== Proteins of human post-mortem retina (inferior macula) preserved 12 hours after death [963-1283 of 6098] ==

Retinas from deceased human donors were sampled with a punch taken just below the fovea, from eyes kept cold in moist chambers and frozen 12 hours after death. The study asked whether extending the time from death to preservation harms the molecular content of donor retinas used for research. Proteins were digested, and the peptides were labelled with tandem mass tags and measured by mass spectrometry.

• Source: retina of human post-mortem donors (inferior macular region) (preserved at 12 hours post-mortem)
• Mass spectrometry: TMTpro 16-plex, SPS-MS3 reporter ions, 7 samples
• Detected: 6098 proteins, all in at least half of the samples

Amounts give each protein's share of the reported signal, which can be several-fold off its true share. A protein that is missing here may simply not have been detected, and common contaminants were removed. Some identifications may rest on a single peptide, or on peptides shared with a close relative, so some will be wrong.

963. SLC44A2	190 ppm
964. GNA13	190 ppm
965. ATIC	190 ppm
966. SMARCC2	190 ppm
967. RPL27	190 ppm
968. FDPS	190 ppm
969. COX6B1	190 ppm
970. MADD	190 ppm
971. EPS15L1	190 ppm
972. PABPC1	190 ppm
973. EZR	190 ppm
974. RHEB	190 ppm
975. ACAA2	190 ppm
976. SEC24C	190 ppm
977. ALYREF	190 ppm
978. PSAP	190 ppm
979. BLMH	190 ppm
980. PDXP	190 ppm
981. UNC119	190 ppm
982. BCAM	190 ppm
983. SEPTIN3	190 ppm
984. GCN1	190 ppm
985. TRA2B	190 ppm
986. RPA3	190 ppm
987. PDAP1	190 ppm
988. SERBP1	190 ppm
989. RGS9	190 ppm
990. TMOD2	190 ppm
991. PHGDH	190 ppm
992. ATP5ME	190 ppm
993. ITGAV	190 ppm
994. PDIA6	190 ppm
995. H1-2	190 ppm
996. DHRS11	190 ppm
997. SPTB	190 ppm
998. WNK2	190 ppm
999. COL4A1	190 ppm
1000. APEH	190 ppm
1001. TOP1	190 ppm
1002. CORO1B	180 ppm
1003. USP5	180 ppm
1004. CLASP2	180 ppm
1005. TKFC	180 ppm
1006. PGRMC1	180 ppm
1007. PDLIM5	180 ppm
1008. IPO9	180 ppm
1009. COPS5	180 ppm
1010. RPL7	180 ppm
1011. EIF3CL	180 ppm
1012. GOLGA4	180 ppm
1013. UBE2N	180 ppm
1014. PPP1R7	180 ppm
1015. NUDT21	180 ppm
1016. RPS18	180 ppm
1017. UQCR10	180 ppm
1018. APLP2	180 ppm
1019. KIAA1217	180 ppm
1020. ATXN10	180 ppm
1021. BLVRB	180 ppm
1022. PURB	180 ppm
1023. FTO	180 ppm
1024. FN3KRP	180 ppm
1025. VBP1	180 ppm
1026. NUTF2	180 ppm
1027. GLB1	180 ppm
1028. FEN1	180 ppm
1029. RBM8A	180 ppm
1030. CTBP2	180 ppm
1031. PPM1B	180 ppm
1032. RHOA	180 ppm
1033. ATP6V1D	180 ppm
1034. RCN2	180 ppm
1035. SCCPDH	180 ppm
1036. DHRS7	180 ppm
1037. EIF3J	180 ppm
1038. LYN	180 ppm
1039. PTMS	180 ppm
1040. MTDH	180 ppm
1041. VPS4A	180 ppm
1042. HKDC1	170 ppm
1043. LYPLA1	170 ppm
1044. PTBP2	170 ppm
1045. RABEP1	170 ppm
1046. RBM25	170 ppm
1047. CLTB	170 ppm
1048. RPS26	170 ppm
1049. RPL6	170 ppm
1050. STRAP	170 ppm
1051. LGALSL	170 ppm
1052. OPTN	170 ppm
1053. CFL2	170 ppm
1054. RPL8	170 ppm
1055. TMT1A	170 ppm
1056. EIF3E	170 ppm
1057. TMED4	170 ppm
1058. PRPF19	170 ppm
1059. SKP1	170 ppm
1060. NOLC1	170 ppm
1061. ACTR3	170 ppm
1062. INF2	170 ppm
1063. GNAT2	170 ppm
1064. ARFGEF1	170 ppm
1065. RPL24	170 ppm
1066. DCXR	170 ppm
1067. GBF1	170 ppm
1068. AGK	170 ppm
1069. PPP2R5D	170 ppm
1070. SBDS	170 ppm
1071. CPNE6	170 ppm
1072. WDR37	170 ppm
1073. ATP6V0D1	170 ppm
1074. NIPSNAP2	170 ppm
1075. MAPRE2	170 ppm
1076. PSMB1	170 ppm
1077. HOOK1	170 ppm
1078. TGM2	170 ppm
1079. COPS4	170 ppm
1080. GUCY2D	170 ppm
1081. SAR1A	170 ppm
1082. KIF2A	170 ppm
1083. NAP1L1	170 ppm
1084. NDUFS4	170 ppm
1085. WDR7	170 ppm
1086. GBE1	170 ppm
1087. EIF3D	170 ppm
1088. CTH	170 ppm
1089. XPO7	170 ppm
1090. ATP1A2	170 ppm
1091. NAE1	170 ppm
1092. NAXD	170 ppm
1093. MYDGF	170 ppm
1094. RABL6	170 ppm
1095. PPP5C	170 ppm
1096. GNL1	170 ppm
1097. THYN1	160 ppm
1098. SRP72	160 ppm
1099. PPT1	160 ppm
1100. TXNRD1	160 ppm
1101. HNRNPH2	160 ppm
1102. SMAP	160 ppm
1103. GRB2	160 ppm
1104. RPS20	160 ppm
1105. DDRGK1	160 ppm
1106. ACP1	160 ppm
1107. NDUFA2	160 ppm
1108. EGFR	160 ppm
1109. SLC27A6	160 ppm
1110. RDX	160 ppm
1111. LMAN2	160 ppm
1112. PACS1	160 ppm
1113. PRKCA	160 ppm
1114. EIF4H	160 ppm
1115. MYO7A	160 ppm
1116. DDX46	160 ppm
1117. SSBP1	160 ppm
1118. RPS25	160 ppm
1119. EIF1	160 ppm
1120. PSME2	160 ppm
1121. SUPT5H	160 ppm
1122. CPSF6	160 ppm
1123. SMARCA5	160 ppm
1124. CLIC1	160 ppm
1125. SLC16A1	160 ppm
1126. RAB3GAP2	160 ppm
1127. NAGK	160 ppm
1128. GSTT2B	160 ppm
1129. CLGN	160 ppm
1130. ISOC1	160 ppm
1131. ATP6V1G2	160 ppm
1132. FARSA	160 ppm
1133. GPHN	160 ppm
1134. PITPNM1	160 ppm
1135. SMU1	160 ppm
1136. NIPSNAP1	160 ppm
1137. SNX5	160 ppm
1138. MGST3	160 ppm
1139. GPS1	160 ppm
1140. TES	160 ppm
1141. DDOST	160 ppm
1142. RAB35	160 ppm
1143. POGK	160 ppm
1144. SARNP	160 ppm
1145. AGRN	160 ppm
1146. UBTF	160 ppm
1147. MPC2	160 ppm
1148. HSPB6	160 ppm
1149. HSPB1	160 ppm
1150. SCARB2	160 ppm
1151. ERAP1	160 ppm
1152. TJP1	160 ppm
1153. NT5C2	160 ppm
1154. NDRG4	160 ppm
1155. CTSB	160 ppm
1156. ESYT1	160 ppm
1157. PALM	160 ppm
1158. SLC24A1	160 ppm
1159. DNPEP	160 ppm
1160. PSMD7	160 ppm
1161. PPIL1	160 ppm
1162. PACSIN3	160 ppm
1163. LSS	150 ppm
1164. LANCL2	150 ppm
1165. ITSN1	150 ppm
1166. USP47	150 ppm
1167. FKBP3	150 ppm
1168. TSN	150 ppm
1169. TSG101	150 ppm
1170. SH3GL2	150 ppm
1171. PSMD14	150 ppm
1172. NDUFA5	150 ppm
1173. GNGT1	150 ppm
1174. COPS3	150 ppm
1175. NEFH	150 ppm
1176. SART3	150 ppm
1177. CD47	150 ppm
1178. MAP1LC3A	150 ppm
1179. PTPRZ1	150 ppm
1180. MTOR	150 ppm
1181. NDUFB10	150 ppm
1182. RPL13	150 ppm
1183. GOLGA3	150 ppm
1184. PRMT5	150 ppm
1185. SLC12A5	150 ppm
1186. GC	150 ppm
1187. GUCY1B1	150 ppm
1188. PDS5B	150 ppm
1189. RBM12	150 ppm
1190. SCP2	150 ppm
1191. GOLGB1	150 ppm
1192. PRP4K	150 ppm
1193. ACYP1	150 ppm
1194. SIRPA	150 ppm
1195. USP11	150 ppm
1196. NT5E	150 ppm
1197. PI4KA	150 ppm
1198. SDR39U1	150 ppm
1199. ECH1	150 ppm
1200. SRP68	150 ppm
1201. FBXO2	150 ppm
1202. CUL5	150 ppm
1203. RPS6	150 ppm
1204. UBE2D2	150 ppm
1205. SLC17A7	150 ppm
1206. FABP5	150 ppm
1207. RPL30	150 ppm
1208. CUTC	150 ppm
1209. ANXA7	150 ppm
1210. TPMT	150 ppm
1211. OAT	150 ppm
1212. ORM1	140 ppm
1213. SCAMP1	140 ppm
1214. PGLS	140 ppm
1215. FAM98B	140 ppm
1216. ITGB1	140 ppm
1217. NDUFB9	140 ppm
1218. ACSL1	140 ppm
1219. ACOT2	140 ppm
1220. HARS1	140 ppm
1221. SNRPB2	140 ppm
1222. BGN	140 ppm
1223. MAP2K1	140 ppm
1224. EMC1	140 ppm
1225. MCAM	140 ppm
1226. COBLL1	140 ppm
1227. EIF4G1	140 ppm
1228. ACTN1	140 ppm
1229. TBCA	140 ppm
1230. FAM120A	140 ppm
1231. DDX42	140 ppm
1232. CLTA	140 ppm
1233. STOML2	140 ppm
1234. ARF4	140 ppm
1235. TUBB6	140 ppm
1236. NEGR1	140 ppm
1237. CA3	140 ppm
1238. SRSF9	140 ppm
1239. STAT1	140 ppm
1240. CSRP1	140 ppm
1241. TFG	140 ppm
1242. CLIC4	140 ppm
1243. GART	140 ppm
1244. PTGES2	140 ppm
1245. HPX	140 ppm
1246. PTPN23	140 ppm
1247. SCFD1	140 ppm
1248. GMPS	140 ppm
1249. GABARAPL2	140 ppm
1250. SCAI	140 ppm
1251. SDHB	140 ppm
1252. PTPN11	140 ppm
1253. PLCD4	140 ppm
1254. STAT3	140 ppm
1255. THRAP3	140 ppm
1256. POLR2A	140 ppm
1257. EIF2S1	140 ppm
1258. CNTNAP1	140 ppm
1259. FAHD1	140 ppm
1260. SLC6A1	140 ppm
1261. PCNA	140 ppm
1262. SACM1L	140 ppm
1263. CCAR1	140 ppm
1264. DNAJC5	140 ppm
1265. COPG2	140 ppm
1266. TCEA1	140 ppm
1267. GCLC	140 ppm
1268. AASDHPPT	140 ppm
1269. NDUFA11	140 ppm
1270. NOMO2	140 ppm
1271. SGTB	130 ppm
1272. SRSF7	130 ppm
1273. CARS1	130 ppm
1274. GPD1L	130 ppm
1275. RAB3GAP1	130 ppm
1276. DNM3	130 ppm
1277. LNPK	130 ppm
1278. SERPINC1	130 ppm
1279. RPL9	130 ppm
1280. DRG1	130 ppm
1281. GLG1	130 ppm
1282. PSMD8	130 ppm
1283. RPL28	130 ppm